## Vacuolar protein sorting-associated protein VTA1 homolog (vta1), Danio rerio

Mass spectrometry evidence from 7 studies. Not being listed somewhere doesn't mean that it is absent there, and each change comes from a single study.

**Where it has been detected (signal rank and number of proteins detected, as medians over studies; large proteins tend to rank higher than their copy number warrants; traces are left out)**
sperm [#720 of 4700 (1 study)]
liver [#1500 of 5200 (1 study)]
eye [#1300 of 2700 (1 study)]
larval trunk [#2000 of 5700 (1 study)]
ventricle [#2000 of 5000 (1 study)]
atrium [#2200 of 5300 (1 study)]
PAC2 cells [#2800 of 6400 (1 study)]
embryo [#2200 of 3800 (1 study)]